## Os05g0481100 Os05g0481100 protein, Oryza sativa

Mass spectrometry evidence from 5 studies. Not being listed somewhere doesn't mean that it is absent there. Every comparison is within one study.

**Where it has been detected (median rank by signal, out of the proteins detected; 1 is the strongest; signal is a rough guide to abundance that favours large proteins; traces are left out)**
- seedling  #1500 of 4200 (1 study)
- leaf  #2500 of 7500 (3 studies, 2400 to 5300)

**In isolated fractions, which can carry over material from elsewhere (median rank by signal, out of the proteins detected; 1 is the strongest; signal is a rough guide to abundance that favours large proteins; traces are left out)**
- shoot, extracellular vesicles  #800 of 3900 (1 study)
- shoot, extracellular vesicles (Oryza sativa with Rhizoctonia solani)  #1000 of 3300 (1 study)